SAUSA300_1843, D-isomer specific 2-hydroxyacid dehydrogenase family protein, Staphylococcus aureus

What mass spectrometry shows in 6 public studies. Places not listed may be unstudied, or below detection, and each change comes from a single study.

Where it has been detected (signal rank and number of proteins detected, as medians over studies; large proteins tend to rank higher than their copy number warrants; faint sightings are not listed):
- cultured cells | rank 810 of 1500 (5 studies, 600 to 1100)

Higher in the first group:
- Staphylococcus aureus JE2 (MRSA) cultures grown on agar; growth on bovine serum vs growth on BHI: 2× (n=5)
- Staphylococcus aureus JE2 (MRSA) cultures grown on agar; growth in milk vs growth on BHI: 2.3× (n=5)